## C1qb Complement C1q subcomponent subunit B in Mus musculus

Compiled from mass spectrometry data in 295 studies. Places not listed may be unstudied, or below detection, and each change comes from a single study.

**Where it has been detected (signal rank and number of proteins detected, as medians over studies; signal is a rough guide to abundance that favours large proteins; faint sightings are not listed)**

ascites: no. 100 of 1500 (2 studies, 93 to 120)
cultured microglia: no. 240 of 7000 (1 study)
peritoneal macrophages: no. 240 of 6800 (1 study)
cecal submucosal edema: no. 180 of 2100 (1 study)
J774A.1 cells: no. 320 of 5900 (1 study)
cerebrospinal fluid: no. 200 of 1100 (7 studies, 150 to 320)
blood plasma: no. 140 of 460 (17 studies, middle half 120 to 160)
dentate gyrus: no. 450 of 3800 (2 studies, 340 to 550)
peritoneal exudate cells: no. 520 of 4700 (1 study)
blood serum: no. 140 of 350 (7 studies, 120 to 210)
bloodstream-form parasites (Trypanosoma brucei brucei with Mus musculus): no. 580 of 5300 (1 study)
blood plasma (Mus musculus with Candida albicans): no. 170 of 450 (1 study)
spinal cord macrophages: no. 780 of 8400 (1 study)
splenic red pulp macrophages: no. 770 of 6400 (1 study)
efferent mesenteric lymph: no. 190 of 350 (1 study)
microglia: no. 830 of 6000 (9 studies, middle half 470 to 1200)
adipose tissue: no. 900 of 6500 (1 study)
afferent mesenteric lymph: no. 220 of 330 (1 study)
subcutaneous white adipose tissue: no. 970 of 6100 (3 studies, 890 to 3000)
gonadal white adipocytes: no. 1200 of 7600 (1 study)
thoracic aorta: no. 1200 of 7900 (1 study)
preosteoclasts: no. 1000 of 5600 (1 study)
bone marrow-derived macrophages: no. 1000 of 5600 (10 studies, middle half 710 to 2000)
synovial fluid: no. 630 of 2000 (1 study)
amniotic fluid: no. 350 of 530 (1 study)
immortalized macrophages: no. 920 of 3400 (2 studies, 660 to 1200)
immortalized bone marrow-derived macrophages: no. 1000 of 3900 (4 studies, 350 to 3300)
gonadal adipose tissue: no. 1300 of 6400 (1 study)
bronchoalveolar lavage fluid: no. 750 of 1900 (2 studies, 180 to 1300)
kidney glomerulus: no. 1700 of 8800 (1 study)
cortical GFP-negative cells: no. 1200 of 3900 (2 studies, 1100 to 1200)
BV-2 cells: no. 1700 of 8100 (1 study)
cortex: no. 1300 of 4200 (3 studies, 760 to 1900)
striatum: no. 1400 of 4900 (4 studies, 640 to 2000)
sciatic nerve: no. 1700 of 6400 (5 studies, 1000 to 3100)
thymus: no. 2000 of 7900 (2 studies, 1800 to 2100)
aortic arch: no. 800 of 1300 (2 studies, 170 to 1400)
liver-recruited macrophages: no. 1500 of 4600 (1 study)
Purkinje cells: no. 1200 of 2600 (1 study)
macrophages: no. 1700 of 5500 (2 studies, 1700 to 1800)
lung tumor: no. 1800 of 5500 (1 study)
midbrain: no. 1700 of 5100 (1 study)
olfactory bulb: no. 1700 of 5200 (2 studies, 1500 to 1900)
bone marrow-derived dendritic cells: no. 1200 of 2600 (1 study)
spinal cord: no. 1800 of 5400 (2 studies, 1500 to 2100)
peritoneal mast cells: no. 1700 of 4700 (1 study)
visceral adipose tissue: no. 2000 of 6300 (2 studies, 1700 to 2300)
motor cortex: no. 1200 of 2100 (1 study)
hippocampus: no. 1700 of 4500 (35 studies, middle half 1200 to 2200)
thalamus: no. 2500 of 8800 (1 study)
bone marrow-derived dendritic cells (Mus musculus with Murine coronavirus): no. 1400 of 2600 (1 study)
peripheral nerve: no. 1500 of 2900 (1 study)
frontal cortex: no. 2100 of 5400 (2 studies, 1300 to 2900)
brain: no. 2100 of 5400 (29 studies, middle half 1600 to 2600)
neuroblastoma tumor: no. 2700 of 8200 (2 studies, 970 to 4300)
subcutaneous adipose tissue: no. 2300 of 6200 (2 studies, 1400 to 3200)
kidney (Mus musculus with Mouse kidney parvovirus): no. 1300 of 2100 (1 study)
kidney abscess (Mus musculus with Staphylococcus aureus): no. 1400 of 2100 (1 study)
brain endothelial cells: no. 2200 of 5500 (1 study)
corpus callosum: no. 2200 of 5100 (2 studies, 1800 to 2500)
cerebellum: no. 2400 of 6000 (5 studies, 560 to 3500)
glomerulus: no. 2400 of 6200 (4 studies, 2000 to 3400)
ventral tegmental area: no. 1800 of 3200 (1 study)
RAW264.7 cells: no. 1700 of 2800 (1 study)
cerebral cortex: no. 2500 of 5800 (10 studies, middle half 2200 to 3000)
bone marrow: no. 2800 of 7600 (2 studies, 1800 to 3900)
BMA3.1A7 cells: no. 2400 of 5500 (1 study)
lung: no. 2700 of 6600 (6 studies, 1900 to 4800)
mesangial cells: no. 2000 of 3500 (1 study)
tendon: no. 2000 of 3600 (1 study)
epididymal white adipose tissue: no. 2400 of 4800 (3 studies, 2300 to 3700)
aorta: no. 2200 of 4000 (2 studies, 2200 to 2300)
colon: no. 3200 of 8200 (4 studies, 2200 to 4300)
muscle: no. 2200 of 3500 (1 study)
prefrontal cortex: no. 2900 of 5600 (4 studies, 2700 to 3500)
hypothalamus: no. 3200 of 6700 (4 studies, 2500 to 4300)
hippocampal graft (Homo sapiens with Mus musculus): no. 3500 of 7600 (1 study)
Hoxb8-derived macrophages: no. 2900 of 5100 (2 studies, 2700 to 3100)
spleen: no. 3500 of 7400 (6 studies, 1000 to 4500)
cardiomyocytes: no. 3000 of 5500 (1 study)
glomeruli: no. 4000 of 9700 (1 study)
colon (Mus musculus with Citrobacter rodentium): no. 2800 of 4700 (1 study)
left atrium: no. 3000 of 5300 (2 studies, 2300 to 3800)
right atrium: no. 3100 of 5500 (1 study)
heart left ventricle: no. 3000 of 5100 (2 studies, 3000 to 3100)
forebrain: no. 3700 of 7600 (1 study)
brown adipose tissue: no. 3400 of 6100 (3 studies, 2800 to 3400)
liver: no. 3300 of 5800 (23 studies, middle half 2700 to 4200)
jejunum: no. 3900 of 7600 (2 studies, 1700 to 6100)
large intestine: no. 3800 of 7300 (1 study)
small intestine: no. 3600 of 6000 (2 studies, 3400 to 3700)
stomach: no. 4200 of 7400 (2 studies, 3300 to 5000)
dorsal root ganglion: no. 4600 of 8800 (2 studies, 4400 to 4700)
kidney: no. 4000 of 6700 (4 studies, 2700 to 5100)
nucleus accumbens: no. 3600 of 5400 (1 study)
left ventricle: no. 3600 of 5300 (2 studies, 3300 to 3900)
embryonic fibroblasts: no. 4900 of 8800 (1 study)
pancreas: no. 4800 of 7900 (1 study)
mammary xenograft tumor (Homo sapiens with Mus musculus): no. 4900 of 8100 (1 study)

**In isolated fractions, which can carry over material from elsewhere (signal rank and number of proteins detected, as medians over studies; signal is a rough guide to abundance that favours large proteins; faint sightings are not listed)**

blood serum, extracellular vesicles (Mus musculus with Leishmania infantum): no. 15 of 280 (1 study)
bone marrow-derived macrophages, extracellular vesicles: no. 90 of 830 (1 study)
blood plasma, extracellular vesicles: no. 170 of 1500 (3 studies, 87 to 320)
blood serum, depleted of abundant proteins: no. 190 of 1700 (2 studies, 170 to 220)
blood serum, chylomicrons: no. 90 of 320 (1 study)
blood serum, VLDL: no. 180 of 960 (1 study)
blood serum, glycoprotein enrichment: no. 160 of 600 (1 study)
brain, pericentric heterochromatin: no. 360 of 2800 (1 study)
astrocytes, culture medium: no. 430 of 3400 (1 study)
brain, extracellular vesicles: no. 450 of 3700 (1 study)
bone marrow-derived macrophages, culture medium: no. 280 of 1200 (1 study)
spinal cord, insoluble fraction: no. 680 of 3800 (1 study)
hippocampus, synaptosomes: no. 880 of 5600 (2 studies, 400 to 1400)
cerebral cortex, cytosol: no. 1200 of 8200 (1 study)
brain, nucleus: no. 730 of 3100 (1 study)
hippocampus, cytosol: no. 1200 of 7800 (1 study)
gonadal white adipocytes, culture medium: no. 1200 of 6900 (1 study)
cerebral cortex, synaptosomes: no. 1700 of 8100 (1 study)
brain microvessels, microvascular fragments: no. 2000 of 9100 (1 study)

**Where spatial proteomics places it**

mitochondrion (UniProt gives secreted and cell surface): liver

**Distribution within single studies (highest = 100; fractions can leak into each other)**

cultured microglia 100, microglia 80, BV-2 cells 7
brain 100, liver 36, kidney 33
subcutaneous white adipose tissue 100, spleen 64, gonadal adipose tissue 53, brain 51, down to kidney 12
dorsal spinal cord 100, sciatic nerve 59, dorsal root ganglion 28
hippocampus 100, frontal cortex 80, septum 79, striatum 69, down to cerebellum 24

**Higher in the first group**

amniotic fluid of mouse fetuses | day 17 vs day 11 | 3.6x (n=3)
aorta segments of adult male Ldlr-/- mice | angiotensin II infusion vs saline | 2.9x (n=48)
aorta of Ldlr-deficient mice | high-fat diet vs regular chow diet, 3 months | 8.3x (n=4)
aorta of Ldlr-deficient mice | high-fat diet vs regular chow diet, 6 months | 16x (n=4)
blood plasma of TCRα-deficient mice | Candida albicans infection vs naive, in TCRα-deficient mice | 1.6x (n=6)
blood plasma of 8-week-old TCRα-knockout mice | yeast infection (72 h) vs naive, in TCRα-knockout mice | 1.6x (n=6)
blood plasma of UM-HET3 mice | caloric restriction vs control diet | 1.8x (n=26)
blood serum of adult male C57BL/6JCrl mice | adenine-induced chronic kidney disease vs control diet, both vehicle-treated | 1.7x (n=5)
tibial bone marrow of adult male C57BL/6JCrl mice | adenine-induced chronic kidney disease vs control diet, both vehicle-treated | 1.6x (n=5)
membrane fraction of bone marrow cells from INR leukemic mice co-cultured with bone marrow endothelial cells | Compound 27 Elovl1 inhibitor (7 days) vs vehicle | 5.7x (n=3)
bone marrow-derived macrophages differentiated in vitro with M-CSF from C57BL/6J mice | LPS plus dexamethasone vs LPS alone (24 h) | 1.6x (n=4)
brain of C57BL/6J mice | 4 weeks vs 1 week of age | 4.8x (n=9)
interscapular brown adipose tissue of mice | high-fat diet vs normal chow diet | 2.1x (n=4)
cerebrospinal fluid of mice | A30P alpha-synuclein transgenic vs wild type, at 18 months of age | 2.6x (n=6)
cerebrospinal fluid of mice | 18 months vs 3 months of age, A30P transgenic | 4.3x (n=6)
decellularized extracellular matrix of colon from mice | DSS colitis day 38 vs healthy | 2.1x (n=5)
decellularized extracellular matrix of colon from mice | DSS colitis day 80 vs healthy | 2.8x (n=5)
corpus callosum of mice | lysolecithin lesion at 7 dpi vs no injection | 3.4x (n=4)
corpus callosum of mice | lysolecithin lesion at 14 dpi vs no injection | 4.6x (n=5)
L3-5 dorsal root ganglia of 4-week-old male mice | spared nerve injury vs sham, 7 days after surgery | 1.8x (n=6)
L3-5 dorsal root ganglia of 12-week-old male mice | spared nerve injury vs sham, 7 days after surgery | 2.4x (n=6)
L3-5 dorsal root ganglia of 4-week-old male mice | spared nerve injury vs sham, 10 days after surgery | 1.9x (n=6)
L3-5 dorsal root ganglia of 12-week-old female mice | spared nerve injury vs sham, 10 days after surgery | 2x (n=6); this study has 3 more such comparisons
epididymal visceral white adipose tissue of mice | 4 weeks high-fat diet then 4 weeks chow vs 8 weeks regular chow | 5x (n=5)
isolated glomeruli from kidneys of mice | nephrin immunization vs PBS control | 2.7x (n=6)
hippocampus of mice | Nrf2 knockout vs wild type | 2.1x (n=6)
hippocampus of mice | 5xFAD vs wild type | 1.8x (n=6)
P2 crude membrane fraction of hippocampus from mice | 5xFAD vs wild type, both placebo-treated | 1.8x (n=7)
hippocampus of female mice | Tg-SwDI vs wild type, both placebo treated | 2.1x (n=4)
kidney of adult mice | unilateral ureteral obstruction vs sham operation | quantified only in UUO (n=5)
kidney of C57BL/6J mice | 4 weeks vs 1 week of age | 1.6x (n=10)
kidney of male mice | ischemia-reperfusion injury vs sham, both on methionine-deprived diet | 1.6x (n=3)
isolated glomeruli of mice | anti-THSD7A IgG vs control IgG, in wild-type mice | 4.6x (n=7)
left ventricle of adult mice | chronic hypoxia added to high-fat diet and L-NAME vs high-fat diet and L-NAME alone | 1.5x (n=5)
leukemia stem cell-enriched GFP+Kit+ bone marrow cells from mice transplanted with LSK cells transduced with an oncogene | AML1-ETO-driven vs MLL-AF9-driven leukemia | quantified only in AML1-ETO (n=4)
liver of male C57BL/6 mice | CCl4 vs olive oil control | 1.8x (n=3)
liver of mice | advanced NASH (fibrotic) vs normal | 3.9x (n=8)
liver of mice | Suox knockout vs wild type | 2.3x (n=5)
cytoplasmic fraction of livers from 3-month-old C57BL/6 mice | hepatocyte-specific Atg7 knockout vs control | 3.9x
liver of mice | with gut microbiota vs germ-free, both fed borage oil diet | 1.6x (n=5)
liver of adult male mice | fast food-mimicking diet vs low-fat diet, both at 22 °C for 24 weeks | 2.9x (n=6)
liver of mice | high-fat diet vs normal chow diet | 1.6x (n=8)
lung tissue of mice | bleomycin-induced fibrosis at day 28 vs healthy day 0 | 2.9x (n=4)
lung tissue of mice | bleomycin vs saline, in Vcan heterozygous mice | 9.2x (n=3)
lung of adult C57BL/6J mice | bleomycin (21 days) vs PBS, in wild type | 2.2x (n=3)
tumor interstitial fluid from lungs of adult mice | R3327-5'A cell injection (lung metastases) vs PBS injection | 4.4x (n=5)
extracellular vesicles from mouse macrophage cultures | Ba-EVs (periodontitis model) vs control EVs | 2.3x (n=3)
MutuDC dendritic cell line from mouse | CpG vs mock | quantified only in CpG (n=3)
pancreas of mice | cerulein-induced acute pancreatitis vs sham | 1.9x (n=6)
proximal colon of mice | treated vs untreated | 2.1x (n=8)
right ventricle of mice | Pkp2 conditional knockout vs control | 1.6x (n=5)
right ventricle of adult mice | high-fat diet, L-NAME and chronic hypoxia vs standard chow diet | 1.9x (n=4)
sciatic nerve of 4-week-old female mice | spared nerve injury vs sham surgery, 7 days after | 3.1x (n=6)
sciatic nerve of 4-week-old female mice | spared nerve injury vs sham surgery, 14 days after | 2.7x (n=5)
sciatic nerve of 4-week-old male mice | spared nerve injury vs sham surgery, 14 days after | 2.8x (n=6)
back skin of adult mice | imiquimod with vehicle gel vs vehicle gel only | 1.9x (n=6)
spleen of C57BL/6J mice | 4 weeks vs 1 week of age | 1.7x (n=10)
synaptic membrane fraction from striatum of mice | glutamatergic neuron-specific Fbxo7 knockout vs wild type | 3.4x (n=3)

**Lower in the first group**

blood plasma of haptoglobin-knockout mice | 5 days after Trypanosoma brucei brucei infection vs before infection, in haptoglobin-knockout mice | 1.5x (n=4)
serum of adult male DBA/2 mice | malaria-associated ARDS at 7 days post-infection vs uninfected control | 4x (n=4)
serum of adult male DBA/2 mice | malaria-associated ARDS at 9 days post-infection vs uninfected control | 2.6x (n=4)
TCA/acetone-precipitated serum of adult male DBA/2 mice | malaria-associated ARDS at 7 days post-infection vs uninfected control | 5.3x (n=4)
TCA/acetone-precipitated serum of adult male DBA/2 mice | malaria-associated ARDS at 9 days post-infection vs uninfected control | 4.3x (n=4)
membrane fraction of bone marrow cells from INR leukemic mice cultured ex vivo | methyl beta-cyclodextrin (24 h) vs vehicle | 2.2x (n=3)
cerebrospinal fluid of 3-month-old C57BL/6J mice | pexidartinib (PLX3397) microglia depletion vs untreated control | 17x (n=9)
medium conditioned for 24 h by gonadal white adipose tissue adipocytes from high-fat-diet-fed mice | medium from Atg7 knockout adipocytes vs medium from wild type adipocytes, both on high-fat diet | 1.8x (n=4)
immortalized adult-derived mouse microglial (IMG) cells | Kdm5b knockout pool vs wild type | 2.7x (n=3)
immortalized adult-derived mouse microglial (IMG) cells | Kdm5b knockout pool vs wild type, both untreated | 3.2x (n=3)
immortalized adult-derived mouse microglial (IMG) cells | Kdm5b knockout pool vs wild type, both with 50 mM ethanol for 24 h | 3.6x (n=3)
immortalized bone-marrow-derived macrophages from mice | Pam3CSK4 (100 ng/mL, 6 h) vs untreated | 1.8x (n=3)
immortalized bone-marrow-derived macrophages from mice | extracellular Kdo2-lipid A (1 ng/mL, 24 h) vs untreated | 1.8x (n=3)
J774.2 mouse macrophage cells | Mycobacterium tuberculosis infection (MOI 5, 24 h) vs uninfected | 1.5x (n=3)
extracellular vesicles from J774 mouse macrophage cultures | Coxiella burnetii infection vs uninfected | 3.5x
kidney of adult male C57BL/6 mice | sepsis-associated acute kidney injury vs sepsis without kidney injury, both 24 h after LPS | 2.2x (n=6)
liver of male C57BL/6 mice | NPLC0393 vs no NPLC0393, both with CCl4 | 1.7x (n=3)
lungs of adult mice with doxycycline-inducible Nedd4-2 deletion in lung epithelial cells and littermate controls | pirfenidone vs vehicle in Nedd4-2 conditional knockout mice | 1.7x (n=8)
mouse macrophages in culture | Neisseria OMVs (50 µg/mL, 24 h) vs PBS | 6.6x (n=3)
purified monocytic myeloid-derived suppressor cells differentiated ex vivo from bone marrow of C57BL/6 mice vs ex vivo differentiated bone marrow-derived myeloid cells of C57BL/6 mice cultured in B16F0-MCSF conditioned medium | monocytic MDSC vs TAM | 72x (n=3)
preosteoclasts derived from mouse bone marrow cells cultured with M-CSF | RANKL vs no RANKL, both with M-CSF and arginine | 2.9x (n=4)
subcutaneous white adipose tissue of male C57BL/6J mice | cold (5 °C) vs thermoneutral (30 °C), 3 weeks | 1.7x (n=5)

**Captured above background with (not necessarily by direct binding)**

brain tissue of wild-type and R6/2 Huntington's disease model mice, co-immunoprecipitation | anti-RBM5 rabbit antibody pull-down vs no-antibody control, wild type | quantified only in WT RBM5 rabbit Ab (n=4)
immunoprecipitates from mouse hippocampus extract | anti-α1 IP vs anti-Gria2/3 control IP | 2x (n=4)
acyl-biotin exchange pull-downs from immortalized mouse bone marrow-derived macrophages | hydroxylamine-treated vs no-hydroxylamine control, untreated cells | 3x (n=3)
acyl-biotin exchange pull-downs from immortalized mouse bone marrow-derived macrophages | hydroxylamine-treated vs no-hydroxylamine control, LPS-stimulated cells | 3.1x (n=3)
immunoprecipitates from liver nuclear extracts of mice | anti-PER2 immunoprecipitation vs IgG control, wild-type extract | 4x (n=2)
sciatic nerve axoplasm of mice, pulled down with biotinylated RNA | B2 SINE 5' fragment RNA pull-down vs biotin-only pull-down | 3.3x (n=3)
sciatic nerve axoplasm of mice, pulled down with biotinylated RNA | B2 SINE 3' fragment RNA pull-down vs biotin-only pull-down | 2.8x (n=3)
streptavidin pull-downs from somatosensory cortex of Tlx3-Cre mice (layer 5 IT neurons) | PSD-targeted TurboID vs no TurboID | 2.6x (n=2)
streptavidin pull-downs from somatosensory cortex of Sim1-Cre mice (layer 5 PT neurons) | PSD-targeted TurboID vs no TurboID | 2.3x (n=2)

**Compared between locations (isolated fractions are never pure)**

Mus musculus | isolated brain endothelial cells vs full brain tissue | 1.6x lower (n=4)
Mus musculus | cerebellum vs frontal cortex | 3.2x lower (n=8)
Mus musculus | GFP-positive interneurons vs GFP-negative cells, both from sham mice | 3.3x lower (n=6)
Mus musculus | GFP-positive interneurons vs GFP-negative cells, both sham | quantified only in GFP- sham (n=6)
Mus musculus | dorsal spinal cord vs dorsal root ganglia | 3.3x higher (n=6)
Mus musculus | kidney vs brain | 3.1x lower (n=2)
Mus musculus | liver vs brain | 2.8x lower (n=2)
Mus musculus | sorted mast cells vs total peritoneal exudate cells | 2.6x lower (n=6)